Title: Long-chain-fatty-acid coa ligase (5574220), Aedes aegypti

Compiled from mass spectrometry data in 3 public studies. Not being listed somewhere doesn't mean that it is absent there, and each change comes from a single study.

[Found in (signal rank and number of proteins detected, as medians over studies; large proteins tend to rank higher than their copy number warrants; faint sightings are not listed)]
- larva: #270 of 860 (1 study)
- testis (Aedes aegypti with Wolbachia pipientis): #450 of 2400 (1 study)
- embryo (Aedes aegypti with Wolbachia pipientis): #490 of 1000 (1 study)
- Aag-2 cells: #810 of 1400 (1 study)
- Aag-2 cells (Aedes aegypti with Chikungunya virus): #790 of 1300 (1 study)